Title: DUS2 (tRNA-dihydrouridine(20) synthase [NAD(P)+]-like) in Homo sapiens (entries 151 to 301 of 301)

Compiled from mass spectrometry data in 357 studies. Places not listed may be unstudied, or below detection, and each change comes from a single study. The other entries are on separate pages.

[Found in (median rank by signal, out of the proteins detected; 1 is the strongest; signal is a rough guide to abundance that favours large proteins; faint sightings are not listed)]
  lentoid bodies; #4600 of 8700 (1 study)
  SNU-C5 cells; #4400 of 8000 (1 study)
  SUM159PT cells; #3700 of 5600 (5 studies, 3200 to 4000)
  BJ-5ta cells; #4000 of 6400 (1 study)
  A549-ACE2 cells (Homo sapiens with Severe acute respiratory syndrome-related coronavirus); #3700 of 5700 (1 study)
  SK-MEL-147 cells; #4400 of 8000 (1 study)
  placenta barrier model; #4100 of 7000 (1 study)
  D283 Med cells; #4900 of 9600 (1 study)
  HFFF-TERT fibroblasts (Homo sapiens with Vaccinia virus); #4100 of 6900 (2 studies, 4000 to 4200)
  skin tumor; #4000 of 6500 (1 study)
  iPSC-derived cardiomyocytes; #5200 of 11000 (1 study)
  Flp-In T-REx 293 cells; #4600 of 8300 (1 study)
  SNU-C5 cells (Homo sapiens with Escherichia coli); #4800 of 9100 (1 study)
  Ewing sarcoma cells; #4300 of 7300 (1 study)
  iPSC-derived astrocytes; #4200 of 6900 (3 studies, 780 to 4900)
  skin organoid epidermis; #4200 of 7100 (1 study)
  LPS141 cells; #4100 of 6600 (1 study)
  bronchial epithelial cells (Homo sapiens with Severe acute respiratory syndrome-related coronavirus); #3700 of 5400 (1 study)
  DLD-1 cells; #4900 of 9300 (2 studies, 4400 to 5400)
  MV4-11 cells; #4700 of 8400 (2 studies, 4600 to 4700)
  SKOV3-IP1 cells; #4000 of 6300 (1 study)
  T-ALL cells; #4400 of 7500 (1 study)
  Huh7 cells (Homo sapiens with SARS coronavirus); #4100 of 6500 (1 study)
  SH-SY5Y cells; #5000 of 9400 (5 studies, 4200 to 6000)
  HepG2 cells; #4700 of 8200 (9 studies, middle half 3600 to 4800)
  TEX cells; #4200 of 6800 (1 study)
  A2780 cells; #4500 of 7600 (2 studies, 4100 to 4900)
  osteoblasts; #4300 of 7100 (1 study)
  bronchial epithelial cells; #3800 of 5500 (1 study)
  A549 cells (Homo sapiens with Human adenovirus C serotype 5); #3900 of 5600 (1 study)
  LNCaP cells; #4200 of 6600 (3 studies, 3800 to 4200)
  iPSC-derived neural cells; #4700 of 8300 (1 study)
  MDA-MB-231 cells; #4200 of 6400 (9 studies, middle half 3500 to 4500)
  cultured cancer cells; #4800 of 8300 (1 study)
  SW480 cells; #4700 of 7900 (3 studies, 3400 to 5300)
  dermal microvascular endothelial cells; #4300 of 6700 (2 studies, 4200 to 4400)
  iPSC-derived neuronal cells; #4600 of 7600 (1 study)
  AML cells; #4300 of 6600 (1 study)
  BT-549 cells; #4500 of 7200 (2 studies, 4400 to 4600)
  articular chondrocytes; #4500 of 7200 (1 study)
  DU145 cells; #4200 of 6200 (2 studies, 4000 to 4300)
  VL-17A cells; #4200 of 6100 (1 study)
  organotypic epidermis; #4400 of 6700 (1 study)
  mesenchymal stem cells; #4600 of 7500 (1 study)
  Flp-In 293 cells; #4700 of 7700 (1 study)
  KG-1 cells; #4200 of 6000 (1 study)
  MEG-01 cells; #4600 of 7300 (2 studies, 4600 to 4700)
  Huh7 cells (Homo sapiens with MERS coronavirus); #4500 of 6900 (1 study)
  glioma stem cells; #5000 of 8500 (2 studies, 4400 to 5700)
  SK-MEL-2 cells; #4400 of 6600 (1 study)
  MEL202 R625G-DEG cells; #4900 of 7900 (1 study)
  KYSE-270 cells; #5000 of 8300 (1 study)
  SEM cells; #5000 of 8100 (1 study)
  Ishikawa cells; #4600 of 6800 (1 study)
  HT-1080 cells; #5200 of 8500 (2 studies, 4800 to 5600)
  Ramos cells; #4600 of 6700 (2 studies, 4500 to 4800)
  NCI-H660 cells; #5500 of 9500 (1 study)
  iPSC-derived retinal pigment epithelium; #4900 of 7600 (1 study)
  aortic endothelial cells; #5300 of 8600 (1 study)
  Merkel cell carcinoma xenograft tumor (Homo sapiens with Mus musculus); #5900 of 11000 (1 study)
  brain endothelial cells; #5300 of 8500 (1 study)
  MFM223 and MDA-MB-231 cells; #4800 of 6900 (1 study)
  induced neurons; #5100 of 7600 (3 studies, 3000 to 5100)
  HUVEC; #5500 of 8900 (2 studies, 5400 to 5600)
  EA.hy926 cells; #5200 of 7900 (2 studies, 4500 to 5900)
  SU.86.86 cells; #5200 of 7900 (1 study)
  KBM-7 cells; #5100 of 7500 (1 study)
  OV81.2 cells; #5000 of 7200 (1 study)
  mammary xenograft tumor (Homo sapiens with Mus musculus); #5400 of 8100 (1 study)
  IMR-90 cells; #5100 of 7500 (1 study)
  lung endothelial cells; #5500 of 8500 (1 study)
  kidney endothelial cells; #5600 of 8500 (1 study)
  medulloblastoma; #5500 of 8200 (1 study)
  medulloblastoma tumor; #5600 of 8300 (1 study)
  liver endothelial cells; #5800 of 8400 (1 study)
  cardiac endothelial cells; #5800 of 8400 (1 study)
  prefrontal cortex; #6000 of 8500 (1 study)
  colorectal tumor; #6900 of 10000 (1 study)

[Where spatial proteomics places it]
  cytosol; U2OS cells, HEK293 cells, SGBS adipocytes, SGBS preadipocytes
  cytosol, including cytoskeleton; HCC827 cells, NCI-H322 cells
  mitochondrion (UniProt gives cytoplasm and endoplasmic reticulum); A549 cells

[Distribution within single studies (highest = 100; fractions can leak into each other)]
  HCC1937 cells 100, HCC1954 cells 98, LCC2 cells 88, MCF7 cells 81, down to HCC1569 cells 53
  SUM149PT cells 100, T47D cells 90, HCC38 cells 82, BT-20 cells 76, down to MDA-MB-157 cells 55
  RKO cells 100, induced pluripotent stem cells 69, HT-29 cells 54
  HuH-1 cells 100, HepG2 cells 73, Huh7 cells 72, PH5CH hepatocytes 66, down to SNU-387 cells 9
  NCI-H2030 cells 100, NCI-H1975 cells 99, BLM cells 80, Jurkat cells 77, down to K562 cells 28
  MCF7 cells 100, U2OS cells 84, RKO cells 70, HEK293 cells 28, down to HepG2 cells 8
  PH5CM-LTb1 cells 100, HuH-1 cells 93, PH5CH-LTm cells 86, HepG2 cells 68, down to SNU-387 cells 9
  fractions of neural stem cells: cytosol 100, whole 78, nucleus 30

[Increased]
  primary B cells isolated from human peripheral blood and cultured | EBV infection (2 days) vs uninfected | 1.4x (n=3)
  primary B cells isolated from human peripheral blood and cultured | EBV infection (4 days) vs uninfected | 1.8x (n=3)
  primary B cells isolated from human peripheral blood and cultured | EBV infection (7 days) vs uninfected | 1.5x (n=3)
  adipocytes differentiated in culture from stromal vascular fraction cells of human subcutaneous adipose tissue | rosiglitazone vs solvent control | 2.2x (n=7)
  human HT-1080 cells | NCGC-6782 (1 µM, 24 h) vs DMSO | 1.8x (n=4)
  human induced pluripotent stem cells 201B7 vs human dermal fibroblasts HDF1388 in culture | iPSC 201B7 vs parental dermal fibroblasts | 1.6x (n=3)
  human Ff-I01 iPSCs differentiated into hepatocyte-like cells in 2D culture | day 4 of differentiation vs day 0 iPSCs | 1.3x (n=2)
  human K029A melanoma cells | chronic BRAF-inhibitor resistant vs parental, both DMSO-treated | 2x (n=3)
  human ReNcell neural stem cells differentiated into neurons | day 18 vs day 0 of neuronal induction, 3D culture | 1.4x (n=2)
  human induced pluripotent stem cell-derived retinal pigment epithelium monolayers | 48 h after enzymatic dissociation vs undissociated monolayer | 1.3x (n=3)
  in vitro differentiated human SGBS adipocytes | rosiglitazone vs DMSO (4 days) | 1.7x (n=4)
  in vitro differentiated human SGBS adipocytes | 10 µM TBBPS vs DMSO (4 days) | 1.5x (n=4)
  in vitro differentiated human SGBS adipocytes | 10 µM TCBPS vs DMSO (4 days) | 1.5x (n=4)
  in vitro differentiated human SGBS adipocytes | rosiglitazone vs DMSO (8 days) | 1.9x (n=3); this study has 2 more such comparisons
  human SW620 colorectal adenocarcinoma cells vs human SW480 colorectal adenocarcinoma cells | SW620 vs SW480 cells | 2x (n=3)
  PMA-differentiated human THP-1 macrophages vs human THP-1 cells | PMA-differentiated M0 macrophages vs undifferentiated THP-1 monocytes | 2.4x (n=3)

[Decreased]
  human A375 melanoma cells | riboflavin-deficient vs 1 µM riboflavin medium, 24 h | 1.7x (n=5)
  human A375 melanoma cells | riboflavin-deficient vs 1 µM riboflavin medium, 96 h | 3.7x (n=5)
  human A375 melanoma cells | riboflavin-deficient vs 1 µM riboflavin medium, 144 h | 4.9x (n=5)
  human A375 melanoma cells | CR-1-31-B (10 nM, 36 h) vs DMSO | 2.4x (n=4)
  BRAF-inhibitor-resistant human A375R melanoma cells selected with PLX4032 | CR-1-31-B (10 nM, 36 h) vs DMSO | 1.9x (n=4)
  human A549 cells | PR8 virus with NS1 F103/M106 infection vs mock | 1.5x (n=6)
  human acute myeloid leukaemia cells | TGS1 knockdown vs control shRNA | 1.5x (n=3)
  patient-derived GNS166 glioma stem cells cultured as adherent neural stem cell cultures | 5 µM FRB44 vs untreated | 1.6x (n=4)
  human GSC456 glioblastoma stem cells | YRDC knockdown vs control knockdown, both in high threonine medium | 1.4x (n=4)
  human HEK293 cells | COX6B1 knockout vs wild type | 1.9x (n=3)
  human HEK293T cells | chronic heat stress 39 °C for 1 day vs 37 °C, wild type | 1.5x (n=3)
  human HEK293T cells | chronic heat stress 39 °C for 4 days vs 37 °C, wild type | 1.6x (n=3)
  human HEK293T cells | chronic heat stress 39 °C for 1 day vs 37 °C, Hsp90α knockout | 1.9x (n=3)
  human HEK293T cells | chronic heat stress 39 °C for 4 days vs 37 °C, Hsp90α knockout | 2x (n=3)
  human HEK293T cells | chronic heat stress 39 °C for 1 day vs 37 °C, Hsp90β knockout | 1.7x (n=3)
  human Huh7.5 hepatoma cells transduced with lentivirus | Zika virus infection vs mock, in empty-vector control cells | 2.1x (n=4)
  induced hepatocytes differentiated from human iPSCs in culture vs human induced pluripotent stem cells | induced hepatocytes vs iPSCs, both control | 2x (n=5)
  human Ff-I01 iPSCs differentiated into hepatocyte-like cells in 2D culture | day 13 of differentiation vs day 0 iPSCs | 1.6x (n=3)
  human Ff-I01 iPSCs differentiated into hepatocyte-like cells in 2D culture | day 17 of differentiation vs day 0 iPSCs | 2.4x (n=2)
  human Ff-I01 iPSCs differentiated into hepatocyte-like cells in 2D culture | day 21 of differentiation vs day 0 iPSCs | 2.4x (n=3)
  human LM3 hepatocellular carcinoma cells | MALAT1 knockdown vs negative control | quantified only in control (n=3)
  chromatin-enriched fraction of human H9 naive pluripotent stem cells | DNMT3L knockout vs wild type | 1.6x (n=3)
  human PaTu-8988T pancreatic cancer cells | 5 uM brequinar (24 h) vs DMSO | 1.5x (n=3)
  human PC3 prostate cancer cells vs human RWPE-1 benign prostate epithelial cells | PC3 prostate cancer cells vs benign RWPE-1 cells, both in MEM | 1.6x (n=3)
  human PC3 cells | compound T (48 h) vs DMSO | 1.6x (n=3)
  human ReNcell neural stem cells differentiated into neurons | day 3 vs day 0 of neuronal induction, 2D culture | 1.5x (n=2)
  human SW1222 colorectal cancer cells | hypoxia vs normoxia, both at pH 6.4 | 1.6x (n=3)
  human SW1222 colorectal cancer cells | acidic pH 6.4 vs pH 7.4, both in hypoxia | 1.6x (n=3)

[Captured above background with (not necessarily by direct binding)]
  anti-HA pull-downs from human A375 melanoma cells | HA-EDEM2 pull-down vs empty vector pull-down | 8.4x (n=3)
  StcE E447D mucin pull-downs from human Capan-2 pancreatic cancer cell lysate vs human Capan-2 pancreatic cancer cell lysate | StcE E447D pull-down vs unenriched lysate | 27x (n=3)
  streptavidin BioID pull-downs from human HEK293 T-REx Flp-In cells | BirA*-FTO pull-down vs NLS-BirA* | 7.2x (n=4)
  streptavidin pull-downs from human HEK293 cells | BirA*Flag-tLT330 pull-down vs BirA*Flag alone | 420x (n=3)
  streptavidin pull-downs of biotin-labelled proteins from human HEK293 cells expressing mitochondrial matrix-targeted APEX2 | MTS-APEX2 labelling pull-down vs negative control | quantified only in MTS-APEX2 (n=3)
  pull-downs with recombinant AMP-Rlig1 from lysates of human HEK293 Rlig1-knockout cells vs pull-downs with beads alone from lysates of human HEK293 Rlig1-knockout cells | AMP-Rlig1 pull-down vs bead control, menadione-treated cells | quantified only in AMP-Rlig1 (n=3)

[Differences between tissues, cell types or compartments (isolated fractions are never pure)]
  Homo sapiens | cultured fibroblasts vs cultured keratinocytes | 3.8x higher (n=5)
  Homo sapiens | foreskin fibroblasts vs HS980 embryonic stem cells | 1.3x lower (n=3)
  Homo sapiens | hiPS cells vs HEK293 cells, both carrying inducible KRAB-dCas9 | 5.5x lower (n=3)
  human neural stem cells | nucleus vs whole cell input | 2.7x lower (n=4)
  human neural stem cells | nucleus vs cytosol | 3.4x lower (n=4)
  Homo sapiens | RKO cells vs iPSCs | 1.4x higher (n=3)

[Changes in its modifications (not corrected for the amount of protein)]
  S445 phosphorylation (Q9NX74): human MIA PaCa-2 pancreatic cancer cells | MRTX1257 (24 h) vs DMSO | 1.3x lower (n=4)
  S445 phosphorylation (Q9NX74): human pluripotent stem cells differentiating into cerebral organoids | 4 days vs 0 min of differentiation | 1.5x lower (n=4)
  S445 phosphorylation (Q9NX74): human pluripotent stem cells differentiating into cerebral organoids | 8 days vs 0 min of differentiation | 1.5x lower (n=4)
  S488 phosphorylation (Q9NX74): human retinal pigment epithelial cells | USP7 inhibitor (4 h) vs untreated | 1.6x higher (n=2)
  S488 phosphorylation (Q9NX74): human retinal pigment epithelial cells | okadaic acid vs untreated | 1.4x higher (n=3)
  S488 phosphorylation (Q9NX74): human U2OS osteosarcoma cells | ionizing irradiation vs untreated, RNA-Bee lysis | 3x higher (n=3)